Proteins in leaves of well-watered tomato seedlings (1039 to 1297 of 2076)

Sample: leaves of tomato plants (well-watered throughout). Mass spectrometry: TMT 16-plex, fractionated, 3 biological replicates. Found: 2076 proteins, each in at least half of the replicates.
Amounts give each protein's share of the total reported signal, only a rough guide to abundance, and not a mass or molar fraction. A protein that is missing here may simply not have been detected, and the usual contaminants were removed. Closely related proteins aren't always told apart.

| gene or accession | protein name | share (%) |
| --- | --- | --- |
| A0A3Q7HST6 | Acyl-coenzyme A oxidase | 0.026 |
| A0A494G9G6 | Hyaluronan/mRNA-binding protein domain-containing protein | 0.026 |
| A0A3Q7IL28 | Cationic amino acid transporter C-terminal domain-containing protein | 0.026 |
| A0A3Q7H2G5 | GH18 domain-containing protein | 0.026 |
| LOC101264564 | Synaptotagmin-1-like | 0.026 |
| GATA | Glutamyl-tRNA(Gln) amidotransferase subunit A, chloroplastic/mitochondrial | 0.026 |
| LOC101251618 | DUF642 domain-containing protein | 0.026 |
| LOC101246429 | Dihydrolipoyl dehydrogenase | 0.026 |
| LOC101252666 | 3-dehydroquinate synthase | 0.026 |
| LOC101247574 | Ribosomal protein L23/L25 N-terminal domain-containing protein | 0.025 |
| A0A3Q7JDI3 | Glycoside hydrolase family 19 catalytic domain-containing protein | 0.025 |
| LOC101265118 | Ribosomal protein L18e/L15P domain-containing protein | 0.025 |
| LOC101263732 | Photosystem I reaction center subunit V, chloroplastic | 0.025 |
| LOC101250639 | Uncharacterized protein | 0.025 |
| A0A3Q7HBY1 | Trichome birefringence-like N-terminal domain-containing protein | 0.025 |
| PFK | ATP-dependent 6-phosphofructokinase | 0.025 |
| LOC101263737 | RNA helicase | 0.025 |
| A0A3Q7IQR8 | Ras-related protein Rab11D | 0.025 |
| LOC101244534 | PCI domain-containing protein | 0.025 |
| LOC101252040 | Mitochondrial pyruvate carrier | 0.025 |
| A0A3Q7FU99 | glycine--tRNA ligase | 0.025 |
| rpl20 | Large ribosomal subunit protein bL20c | 0.025 |
| LOC101255048 | Mitochondrial import inner membrane translocase subunit | 0.025 |
| A0A3Q7IR51 | RRM domain-containing protein | 0.025 |
| LOC101255357 | Eukaryotic translation initiation factor 3 subunit J | 0.025 |
| LOC101256141 | Proteasome subunit alpha type | 0.025 |
| LOC101268336 | Ferredoxin-thioredoxin reductase catalytic chain, chloroplastic | 0.025 |
| LOC101243930 | UMP-CMP kinase | 0.025 |
| LOC101255205 | 3-oxoacyl-[acyl-carrier-protein] reductase | 0.025 |
| CYP51 | sterol 14alpha-demethylase | 0.025 |
| PURA | Adenylosuccinate synthetase, chloroplastic | 0.025 |
| A0A3Q7GES5 | Plastocyanin-like domain-containing protein | 0.025 |
| LOC101263958 | UDP-glucose 6-dehydrogenase | 0.025 |
| LOC101246378 | Peptidase M20 dimerisation domain-containing protein | 0.025 |
| A0A3Q7ETK0 | Histidinol-phosphatase | 0.025 |
| LOC101256088 | Uncharacterized protein | 0.025 |
| A0A3Q7GAY2 | Maf-like protein | 0.025 |
| A0A3Q7I8V2 | 26S proteasome non-ATPase regulatory subunit 2 homolog | 0.025 |
| LOC101268295 | Imidazole glycerol phosphate synthase hisHF | 0.025 |
| LOC101255809 | 60S ribosomal protein L27 | 0.025 |
| A0A3Q7H2Q7 | Glutathione peroxidase | 0.025 |
| LOC101248453 | ATP synthase subunit d, mitochondrial | 0.025 |
| LOC101245785 | RRM domain-containing protein | 0.025 |
| LOC101247960 | Pectinesterase | 0.025 |
| LOC101255494 | Protein transport protein SEC23 | 0.025 |
| Q41350 | Osmotin-like protein | 0.025 |
| LOC101247324 | Isocitrate lyase | 0.025 |
| Q9AXQ4 | Eukaryotic translation initiation factor 5A-3 | 0.024 |
| LOC101264646 | AMP-dependent synthetase/ligase domain-containing protein | 0.024 |
| LOC101266678 | RING-type domain-containing protein | 0.024 |
| TIG | peptidylprolyl isomerase | 0.024 |
| A0A3Q7G7D3 | Glucan endo-1,3-beta-D-glucosidase | 0.024 |
| LOC104647762 | Uncharacterized protein | 0.024 |
| A0A3Q7EIB3 | EF-hand domain-containing protein | 0.024 |
| LOC101262625 | MBD domain-containing protein | 0.024 |
| A0A3Q7I185 | ABC transporter domain-containing protein | 0.024 |
| LOC101259460 | Obg-like ATPase 1 | 0.024 |
| LOC101268137 | Carbohydrate kinase PfkB domain-containing protein | 0.024 |
| A0A3Q7FG90 | Protein SGT1 homolog | 0.024 |
| P37216 | Phospho-2-dehydro-3-deoxyheptonate aldolase 2, chloroplastic | 0.024 |
| PAD1 | Proteasome subunit alpha type-7 | 0.024 |
| OPR1 | 12-oxophytodienoate reductase 1 | 0.024 |
| A0A3Q7HRN3 | Methyltransferase type 11 domain-containing protein | 0.024 |
| LOC101263243 | Uncharacterized protein | 0.024 |
| Q08451 | Probable aquaporin PIP-type pTOM75 | 0.024 |
| LOC101267848 | Lysosomal beta A mannosidase | 0.024 |
| A0A3Q7GN57 | Uncharacterized protein | 0.024 |
| A0A3Q7IWA6 | Ubiquitin carboxyl-terminal hydrolase | 0.024 |
| LOC544001 | Uncharacterized protein | 0.024 |
| A0A3Q7EUX7 | DHFR domain-containing protein | 0.024 |
| LOC101266126 | Uncharacterized protein | 0.024 |
| LOC101257242 | Acetohydroxy-acid reductoisomerase | 0.024 |
| A0A3Q7GYW5 | 50S ribosomal protein L21, chloroplastic | 0.024 |
| A0A3Q7J033 | alpha-L-fucosidase | 0.024 |
| MST1 | Sulfurtransferase | 0.024 |
| A0A3Q7GAF4 | Uncharacterized protein | 0.024 |
| A0A3Q7IB30 | Acyl-coenzyme A oxidase | 0.024 |
| LOC101245443 | Selenoprotein O | 0.024 |
| A0A3Q7FL73 | DUF2470 domain-containing protein | 0.024 |
| SAM3 | S-adenosylmethionine synthase 3 | 0.024 |
| A0A3Q7H2Q4 | Photosystem I subunit O | 0.023 |
| LOC101254642 | Lycopene beta-cyclase | 0.023 |
| LOC101255787 | Uncharacterized protein | 0.023 |
| LOC101267611 | CP12 domain-containing protein | 0.023 |
| TFT4 | 14-3-3 protein 4 | 0.023 |
| Fni3 | Fen-interacting protein 3 | 0.023 |
| MDHAR | FAD/NAD(P)-binding domain-containing protein | 0.023 |
| A0A3Q7EW12 | Peptide transporter | 0.023 |
| A0A3Q7EN57 | Mitochondrial Rho GTPase | 0.023 |
| LOC101248942 | NADH:ubiquinone oxidoreductase-like 20kDa subunit domain-containing protein | 0.023 |
| A0A3Q7E8P1 | RNA helicase | 0.023 |
| LOC101262925 | Succinate dehydrogenase subunit 6, mitochondrial | 0.023 |
| LOC101259335 | Protein kinase domain-containing protein | 0.023 |
| A0A3Q7H133 | Peroxisomal membrane protein PEX14 | 0.023 |
| POR | NADPH-protochlorophyllide oxidoreductase | 0.023 |
| A0A3Q7FTL7 | Polygalacturonase | 0.023 |
| A0A3Q7JT82 | YlmH putative RNA-binding domain-containing protein | 0.023 |
| A0A3Q7FN40 | AAA+ ATPase domain-containing protein | 0.023 |
| LOC101244927 | Uridine 5-monophosphate synthase | 0.023 |
| A0A3Q7FS68 | UBX domain-containing protein | 0.023 |
| A0A3Q7HWV2 | Uncharacterized protein | 0.023 |
| A0A3Q7HQH3 | tryptophan--tRNA ligase | 0.023 |
| LOC101257727 | Cytochrome b-c1 complex subunit Rieske, mitochondrial | 0.023 |
| LOC101262960 | CTLH domain-containing protein | 0.023 |
| A0A3Q7EQ66 | UDP-glucose:glycoprotein glucosyltransferase | 0.023 |
| LOC101265513 | Protein COFACTOR ASSEMBLY OF COMPLEX C SUBUNIT B CCB2, chloroplastic | 0.023 |
| A0A3Q7HVF7 | 50S ribosomal protein L11, chloroplastic | 0.023 |
| A0A3Q7G4N1 | Thioredoxin reductase | 0.022 |
| LOC101257656 | DUF4220 domain-containing protein | 0.022 |
| LOC101245429 | Uncharacterized protein | 0.022 |
| LOC101253323 | Uncharacterized protein | 0.022 |
| A0A3Q7GLZ9 | Uncharacterized protein | 0.022 |
| LOC101264386 | V-type proton ATPase subunit | 0.022 |
| A0A3Q7H2Y1 | Clu domain-containing protein | 0.022 |
| NIA | Nitrate reductase [NADH] | 0.022 |
| LOC101267113 | Peptidase A1 domain-containing protein | 0.022 |
| A0A3Q7HNC6 | Uncharacterized protein | 0.022 |
| LOC101249865 | Photosynthetic NDH subunit of lumenal location 3, chloroplastic | 0.022 |
| A0A3Q7EF20 | 4-coumarate--CoA ligase | 0.022 |
| A0A3Q7HI26 | Protein disulfide-isomerase | 0.022 |
| A0A3Q7JQI8 | NAD-dependent epimerase/dehydratase domain-containing protein | 0.022 |
| A0A3Q7JQE3 | Translation elongation factor EF1B beta/delta subunit guanine nucleotide exchange domain-containing protein | 0.022 |
| P93236 | Zeaxanthin epoxidase, chloroplastic | 0.022 |
| LOC101246311 | UDP-glucose 6-dehydrogenase | 0.022 |
| K4B3Y8 | Phosphatidylinositol-specific phospholipase C X domain-containing protein | 0.022 |
| ndhF | NAD(P)H-quinone oxidoreductase subunit 5, chloroplastic | 0.022 |
| A0A3Q7I7A9 | Lipoxygenase | 0.022 |
| A0A3Q7HA91 | RRM domain-containing protein | 0.022 |
| DHQS | 3-dehydroquinate synthase, chloroplastic | 0.022 |
| A0A3Q7I7U0 | DUF3700 domain-containing protein | 0.022 |
| LOC101260194 | Peroxidase | 0.022 |
| A0A3Q7GSY1 | Uncharacterized protein | 0.022 |
| A0A3Q7FR94 | Nucleoside diphosphate kinase | 0.022 |
| LOC101257749 | Peptide-N4-(N-acetyl-beta-glucosaminyl)asparagine amidase A | 0.022 |
| A0A3Q7G4X8 | Uncharacterized protein | 0.022 |
| LOC101265206 | Dihydrodipicolinate reductase N-terminal domain-containing protein | 0.022 |
| BCCP1 | Biotin carboxyl carrier protein of acetyl-CoA carboxylase | 0.022 |
| LOC101255437 | Mitochondrial import inner membrane translocase subunit TIM50 | 0.022 |
| LOC101244365 | Uncharacterized protein | 0.022 |
| eIFiso4E | Eukaryotic translation initiation factor isoform 4E | 0.022 |
| Hsp90-1 | Molecular chaperone Hsp90-1 | 0.022 |
| ycf3 | Photosystem I assembly protein Ycf3 | 0.022 |
| PAL/PAL5 | Phenylalanine ammonia-lyase | 0.022 |
| LOC101246305 | leucine--tRNA ligase | 0.022 |
| LOC101264675 | DUF1995 domain-containing protein | 0.021 |
| A0A3Q7IYT6 | Uncharacterized protein | 0.021 |
| PMM | Phosphomannomutase | 0.021 |
| FKBP15-2 | peptidylprolyl isomerase | 0.021 |
| LOC101262797 | Peptidase M16 N-terminal domain-containing protein | 0.021 |
| A0A3Q7FYN3 | AMP-activated protein kinase glycogen-binding domain-containing protein | 0.021 |
| LOC101253794 | Uncharacterized protein | 0.021 |
| A0A3Q7EJ56 | Cupin type-1 domain-containing protein | 0.021 |
| A0A3Q7EA43 | NAD(P)-binding domain-containing protein | 0.021 |
| A0A3Q7INV1 | Heparanase-like protein 3 | 0.021 |
| A0A3Q7IYU8 | Magnesium transporter | 0.021 |
| LOC101250980 | Purple acid phosphatase | 0.021 |
| LOC101255027 | HotDog ACOT-type domain-containing protein | 0.021 |
| LOC101257034 | Proteasome subunit alpha type | 0.021 |
| Q40147 | Glutamate-1-semialdehyde 2,1-aminomutase, chloroplastic | 0.021 |
| K4CBT6 | MBD domain-containing protein | 0.021 |
| A0A3Q7FZW8 | Uncharacterized protein | 0.021 |
| A0A3Q7J519 | malate dehydrogenase | 0.021 |
| K4D3L7 | 40S ribosomal protein S23 | 0.021 |
| A0A3Q7GQZ9 | Phenylalanyl-tRNA synthetase | 0.021 |
| A0A3Q7ILE9 | 40S ribosomal protein S17 | 0.021 |
| LOC101252107 | C2H2-type domain-containing protein | 0.021 |
| A0A3Q7HZ70 | Cytochrome c oxidase subunit 2 | 0.021 |
| LOC101263960 | Chromo domain-containing protein | 0.021 |
| LOC101257407 | Protein kinase domain-containing protein | 0.021 |
| LOC101254617 | Cysteine synthase | 0.021 |
| LOC101267359 | Adenylyl cyclase-associated protein | 0.021 |
| A0A3Q7FH53 | Short-chain dehydrogenase TIC 32, chloroplastic | 0.021 |
| A0A3Q7HN29 | Serine hydroxymethyltransferase | 0.021 |
| LOC101257963 | X8 domain-containing protein | 0.021 |
| A0A3Q7G0I3 | Uncharacterized protein | 0.021 |
| LOC101250314 | Hexosyltransferase | 0.021 |
| A0A3Q7GQ29 | Ribosomal protein L19 | 0.02 |
| A0A3Q7IPK6 | Small nuclear ribonucleoprotein G | 0.02 |
| A0A3Q7JDK3 | ATP-dependent RNA helicase | 0.02 |
| fdh | Formate dehydrogenase, mitochondrial | 0.02 |
| LOC101261939 | tRNA-binding domain-containing protein | 0.02 |
| LOC101248644 | Band 7 domain-containing protein | 0.02 |
| CGS | Cystathionine gamma synthase | 0.02 |
| LOC101250560 | NAD(P)H-quinone oxidoreductase subunit O, chloroplastic | 0.02 |
| A0A3Q7I7T0 | NADP-dependent oxidoreductase domain-containing protein | 0.02 |
| LOC101264425 | Peroxidase | 0.02 |
| LOC101266439 | Plastid lipid-associated protein/fibrillin conserved domain-containing protein | 0.02 |
| LOC101261197 | Uncharacterized protein | 0.02 |
| LOC101264059 | 40S ribosomal protein S8 | 0.02 |
| A0A3Q7EQM2 | Uncharacterized protein | 0.02 |
| A0A3Q7IRF8 | glutamine synthetase | 0.02 |
| A0A3Q7G5Y8 | Subtilisin-like protease fibronectin type-III domain-containing protein | 0.02 |
| LOC101261596 | Polyadenylate-binding protein | 0.02 |
| LOC101245339 | Rubredoxin-like domain-containing protein | 0.02 |
| LOC101265784 | Ferredoxin | 0.02 |
| LOC101249284 | DM2 domain-containing protein | 0.02 |
| LOC101259872 | Uncharacterized protein | 0.02 |
| LOC101266944 | Cytochrome b5 heme-binding domain-containing protein | 0.02 |
| PDF1A | Peptide deformylase 1A, chloroplastic | 0.02 |
| K4B4Z0 | 40S ribosomal protein S28 | 0.02 |
| A0A3Q7JDF2 | Pyrophosphate--fructose 6-phosphate 1-phosphotransferase subunit alpha | 0.02 |
| LOC101257901 | NADPH-dependent pterin aldehyde reductase | 0.02 |
| A0A3Q7G8Q4 | Major facilitator superfamily (MFS) profile domain-containing protein | 0.02 |
| LOC101264774 | 2-hydroxyacyl-CoA lyase | 0.02 |
| LOC101257520 | Aminopeptidase | 0.02 |
| LOC101259383 | HP domain-containing protein | 0.02 |
| LOC104649397 | Methyltransferase | 0.02 |
| CRTL-E-1 | Lycopene epsilon cyclase, chloroplastic | 0.02 |
| A0A3Q7EQQ1 | Aspartic proteinase | 0.02 |
| A0A3Q7E8Z0 | Lipoxygenase | 0.02 |
| LOC101261160 | Pyruvate kinase | 0.02 |
| LOC101261825 | Peroxidase | 0.02 |
| ltpg1 | Non-specific lipid-transfer protein | 0.02 |
| LOC101246455 | CN hydrolase domain-containing protein | 0.02 |
| LOC101260941 | Pectinesterase | 0.02 |
| A0A3Q7H2J3 | RBR-type E3 ubiquitin transferase | 0.019 |
| LOC101247061 | Divinyl chlorophyllide a 8-vinyl-reductase, chloroplastic | 0.019 |
| A0A3Q7ENE9 | PUA domain-containing protein | 0.019 |
| LOC101264039 | Ketosynthase (KS) domain-containing protein | 0.019 |
| A0A3Q7ESS4 | Protein kinase domain-containing protein | 0.019 |
| A0A3Q7EN49 | K Homology domain-containing protein | 0.019 |
| LOC101263205 | Potassium transporter | 0.019 |
| A0A3Q7F3J5 | Phospholipase A1 | 0.019 |
| A0A3Q7HCZ4 | ABC1 atypical kinase-like domain-containing protein | 0.019 |
| LOC101252471 | Apyrase | 0.019 |
| LOC101252170 | Isopentenyl-diphosphate delta-isomerase | 0.019 |
| LOC101257807 | Uncharacterized protein | 0.019 |
| CYP97A29 | Cytochrome P450-type monooxygenase 97A29 | 0.019 |
| LOC101256605 | WIT1/2 N-terminal helical bundle domain-containing protein | 0.019 |
| LOC101255143 | STI1/HOP DP domain-containing protein | 0.019 |
| LOC101258660 | NADH dehydrogenase [ubiquinone] 1 alpha subcomplex subunit 5, mitochondrial | 0.019 |
| LOC101259629 | MPN domain-containing protein | 0.019 |
| A0A3Q7GP42 | 60S ribosomal protein L35a | 0.019 |
| ER49 | Elongation factor Ts, mitochondrial | 0.019 |
| FKBP62b | peptidylprolyl isomerase | 0.019 |
| A0A3Q7J9T0 | 25.3 kDa vesicle transport protein | 0.019 |
| A0A3Q7F5B7 | LSM domain-containing protein | 0.019 |
| A0A3Q7H4C6 | Tyrosine--tRNA ligase | 0.019 |
| A0A3Q7IN69 | TRASH domain-containing protein | 0.019 |
| A0A3Q7IVD4 | MICOS complex subunit MIC10 | 0.019 |
| A0A3Q7F1S0 | Peptidase C1A papain C-terminal domain-containing protein | 0.019 |
| A0A3Q7H585 | H15 domain-containing protein | 0.019 |
| LOC101247678 | Ultraviolet-B receptor UVR8-like | 0.019 |
| A0A3Q7IF98 | Short-chain type dehydrogenase/reductase | 0.019 |
| DXR | 1-deoxy-D-xylulose-5-phosphate reductoisomerase | 0.019 |
| A0A3Q7G5V9 | KOW domain-containing protein | 0.019 |
| LOC101258421 | Heme-binding-like protein At3g10130, chloroplastic | 0.019 |
| A0A3Q7FVU7 | RRM domain-containing protein | 0.019 |
| A0A3Q7HEE3 | Bulb-type lectin domain-containing protein | 0.019 |
| rps15 | Small ribosomal subunit protein uS15c | 0.019 |
| LOC101254066 | 2,4-dienoyl-CoA reductase | 0.019 |
| A0A3Q7HCR8 | 50S ribosomal protein L9, chloroplastic | 0.019 |
| LOC778267 | Red chlorophyll catabolite reductase | 0.019 |
| A0A3Q7FYB9 | Homoserine kinase | 0.019 |
| A0A3Q7F4I2 | Uncharacterized protein | 0.019 |
| A0A3Q7G7Y7 | Protein kinase domain-containing protein | 0.019 |
| A0A3Q7ER36 | HMA domain-containing protein | 0.019 |
| A0A3Q7FMR2 | Uncharacterized protein | 0.019 |
| LOC101264109 | ribulose-phosphate 3-epimerase | 0.019 |